# Helicobacter pylori fliD, Flagellar hook-associated protein 2 [Q9ZL91]

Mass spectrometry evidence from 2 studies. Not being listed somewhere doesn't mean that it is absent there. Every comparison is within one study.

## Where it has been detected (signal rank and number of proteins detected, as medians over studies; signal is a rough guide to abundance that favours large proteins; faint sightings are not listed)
- cultured cells	#1700 of 2800 (1 study)

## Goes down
- trypsin shaving vs no trypsin, 10 min, unfixed cells, in shaving supernatant of live Helicobacter pylori strain J99 cells: 1.7x (n=4)
- trypsin shaving vs no trypsin, 20 min, unfixed cells, in shaving supernatant of live Helicobacter pylori strain J99 cells: 1.6x (n=4)
- trypsin shaving vs no trypsin, 30 min, unfixed cells, in shaving supernatant of live Helicobacter pylori strain J99 cells: 1.7x (n=4)